**Bacteroides thetaiotaomicron BT_4048 DUF1573 domain-containing protein [Q8A0H3]**

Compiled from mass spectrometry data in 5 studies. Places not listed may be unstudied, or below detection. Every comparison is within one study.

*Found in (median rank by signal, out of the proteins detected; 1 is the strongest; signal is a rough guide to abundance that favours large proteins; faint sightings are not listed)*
- cultured cells (Bacteroides thetaiotaomicron with Agathobacter rectalis)	rank 870 of 2000 (1 study)
- cultured cells	rank 910 of 2000 (3 studies, 650 to 1100)

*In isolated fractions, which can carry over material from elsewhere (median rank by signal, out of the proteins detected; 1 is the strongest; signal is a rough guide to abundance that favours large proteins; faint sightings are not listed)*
- cultured cells, outer membrane vesicles	rank 160 of 760 (1 study)
- cultured cells, membranes	rank 360 of 3200 (1 study)

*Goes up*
- egg-white protein vs glucose as sole carbon source, in Bacteroides thetaiotaomicron VPI-5482 cultures in minimal medium: 1.9-fold (n=3)
- mucin vs glucose as sole carbon source, in Bacteroides thetaiotaomicron VPI-5482 cultures in minimal medium: 1.8-fold (n=3)
- soy protein vs glucose as sole carbon source, in Bacteroides thetaiotaomicron VPI-5482 cultures in minimal medium: 2.1-fold (n=3)
- yeast protein vs glucose as sole carbon source, in Bacteroides thetaiotaomicron VPI-5482 cultures in minimal medium: 2.3-fold (n=3)